# SAUSA300_1809, Putative membrane protein, Staphylococcus aureus

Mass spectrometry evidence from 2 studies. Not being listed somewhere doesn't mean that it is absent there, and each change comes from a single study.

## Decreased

• 6 µM L15 (5 h) vs DMSO — Staphylococcus aureus USA300 Lac (JE2) cells — 2.3x (n=4)
• 6 h vs 3 h of growth — cells of Staphylococcus aureus USA300 LAC grown in TSB — 1.7x (n=4)
• 16 h vs 3 h of growth — cells of Staphylococcus aureus USA300 LAC grown in TSB — 1.6x (n=4)